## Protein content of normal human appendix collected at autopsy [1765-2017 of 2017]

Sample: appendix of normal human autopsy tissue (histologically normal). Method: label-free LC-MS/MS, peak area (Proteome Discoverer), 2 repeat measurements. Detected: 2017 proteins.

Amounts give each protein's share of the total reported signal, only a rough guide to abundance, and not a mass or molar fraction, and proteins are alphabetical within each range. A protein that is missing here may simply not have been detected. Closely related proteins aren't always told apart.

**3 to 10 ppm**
• ABCD3
• ABI3BP
• ACE
• ADK
• ADPRS
• ADRM1
• ADSL
• AHCYL2
• AIMP1
• ALOX5
• ANP32E
• APOM
• ARMC1
• ARR3
• ASPM
• ATE1
• ATL1
• BAG5
• BRIX1
• BUD31
• C1R
• CBX3
• CCDC22
• CD209
• CD2AP
• CDK5RAP3
• CHAMP1
• CLEC4M
• COL8A1
• CPB2
• CPPED1
• CROCC
• CSNK1A1
• CSPG4
• CUL3
• CUL4A
• DBN1
• DDX18
• DEK
• DFFA
• DIP2C
• DNAJA2
• DNAJC13
• DNAJC3
• DPY30
• ECM1
• EGFR
• EIF4B
• ELMO1
• EMC1
• EPS15
• EXOC7
• F9
• FKBP9
• FNTA
• FSTL1
• FTO
• FUCA2
• GIMAP4
• GIMAP8
• GIT2
• GLYR1
• GMPPB
• GPC6
• GRK2
• GRK3
• GSDME
• GSPT1
• HARS1
• IGSF1
• INF2
• ISLR
• ITGA2
• ITGB4
• ITIH5
• JAM3
• KLC1
• LAMTOR1
• LGMN
• MAN2B1
• MAN2C1
• MAP2K3
• MAP2K6
• MAP3K3
• MMP2
• MMS19
• MTMR9
• MTOR
• MYD88
• MYG1
• NARS1
• NDUFA7
• NEK9
• NQO1
• OGA
• OPTN
• OSBPL1A
• PABPC4
• PDIA5
• PFDN1
• PLTP
• PPIC
• PRKAG2
• PRKRA
• PRPSAP1
• PRPSAP2
• PSMD14
• PSMD7
• PTPRC
• QARS1
• RHOT2
• RPS28
• RPTOR
• RUVBL2
• SART3
• SCN7A
• SCRN2
• SDR39U1
• SERPINA7
• SF3B2
• SHMT2
• SHTN1
• SKIC2
• SLC27A3
• SMARCC1
• SNRPA
• SNRPA1
• SNRPB2
• SNX3
• SRP68
• SRP72
• SRPX
• STK3
• SYNE2
• TIMM44
• TJP1
• TMEM126A
• TMLHE
• TMTC3
• TNPO3
• TRAPPC3
• TYMP
• UBXN6
• UNC13D
• USP13
• VPS4A
• WNT2B
• YARS1
• ZER1

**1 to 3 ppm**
• ACAD9
• ACSS1
• ALG12
• AP1M1
• ARMH3
• ATG3
• BZW1
• C8B
• CD34
• CDS2
• CFI
• CTNNBL1
• CYBB
• CYRIA
• DDRGK1
• DDX47
• DDX49
• DNAAF5
• DOP1B
• EHBP1L1
• EIF2B1
• EIF4G3
• F12
• FHIP2A
• FNDC3B
• FRYL
• FUBP3
• GALC
• GMDS
• GOLGA2
• HEATR5A
• HECTD1
• HM13
• HTATSF1
• IGKV4-1
• KDELR1
• KLKB1
• KPNA4
• LDAH
• LGR5
• LGR6
• LRBA
• MCM3
• MPP1
• MPRIP
• MTA1
• MTA2
• MTA3
• MTPAP
• MYBBP1A
• NCOA5
• NIBAN2
• NISCH
• NUBP2
• NUP133
• PDE5A
• PDS5A
• PDS5B
• PHKA1
• PHKA2
• PIP4K2B
• PMVK
• PPM1F
• PRKG2
• PRPF8
• PRUNE1
• RAB3GAP2
• RDH11
• REXO2
• RIC8A
• RRAGC
• SGTA
• SHB
• SHBG
• SLC12A2
• SSC5D
• STAG1
• STAG2
• STAT2
• STK39
• STOML3
• SYCP2
• TBC1D1
• TBC1D13
• THUMPD1
• TRIM25
• TRIO
• TUBGCP2
• UBE2H
• VPS26C
• WASHC5
• WDR37

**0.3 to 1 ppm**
• CARTPT
• CD46
• DHX38
• DIS3
• DMPK
• ESYT2
• JPH2
• MTREX
• SLC29A1
• TRIP12
• TXNIP
• VPS13C